Os07g0544800 – Oxygen-evolving enhancer protein 3, chloroplastic, Oryza sativa [Q0D5P8]

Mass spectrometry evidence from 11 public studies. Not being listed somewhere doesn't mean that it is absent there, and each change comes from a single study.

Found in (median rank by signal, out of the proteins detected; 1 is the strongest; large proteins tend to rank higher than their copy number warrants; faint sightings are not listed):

seedling | #17 of 4200 (1 study)
leaf | #15 of 2900 (7 studies, 5 to 1000)
leaf (Oryza sativa with Schizotetranychus oryzae) | #9 of 510 (1 study)
shoot | #37 of 4300 (1 study)
shoot (Oryza sativa with Rhizoctonia solani) | #44 of 4300 (1 study)
leaf (Oryza sativa with Magnaporthe oryzae) | #440 of 2300 (1 study)
seed | #4100 of 6000 (1 study)

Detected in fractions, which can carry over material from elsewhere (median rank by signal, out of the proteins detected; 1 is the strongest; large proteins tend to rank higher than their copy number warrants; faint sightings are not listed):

shoot, extracellular vesicles (Oryza sativa with Rhizoctonia solani) | #62 of 3300 (1 study)
shoot, extracellular vesicles | #94 of 3900 (1 study)
chloroplasts, membranes | #59 of 440 (1 study)